**Gallus gallus ERGIC3 – Endoplasmic reticulum-Golgi intermediate compartment protein [R4GJ83]**

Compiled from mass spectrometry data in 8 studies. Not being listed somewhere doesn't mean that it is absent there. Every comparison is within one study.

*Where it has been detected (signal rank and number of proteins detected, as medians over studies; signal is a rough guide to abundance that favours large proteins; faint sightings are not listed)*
embryonic fibroblasts: rank 1300 of 2300 (1 study)
chondrogenic micromass culture: rank 2200 of 5900 (1 study)
brain: rank 2300 of 6300 (1 study)
liver: rank 2400 of 5300 (1 study)
DT40 cells: rank 2800 of 5100 (2 studies, 2800 to 2900)
midbrain: rank 3600 of 5800 (1 study)

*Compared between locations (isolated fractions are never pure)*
migrasomes (collagen) vs cell body, in Gallus gallus embryo cells: 3.2x higher (n=3)